# Equus caballus PPFIBP1 (PPFIA binding protein 1)

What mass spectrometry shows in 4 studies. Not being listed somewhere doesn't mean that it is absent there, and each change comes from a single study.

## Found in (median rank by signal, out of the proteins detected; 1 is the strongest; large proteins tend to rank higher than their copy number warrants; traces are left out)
- myofibroblasts	rank 960 of 3200 (1 study)
- left ventricle	rank 2500 of 4500 (1 study)
- right ventricle	rank 2500 of 4600 (1 study)
- articular cartilage	rank 2000 of 3000 (1 study)
- left atrium	rank 2600 of 4500 (1 study)
- right atrium	rank 2700 of 4800 (1 study)
- superficial digital flexor tendon	rank 2700 of 4600 (1 study)
- deep digital flexor tendon	rank 2600 of 3900 (1 study)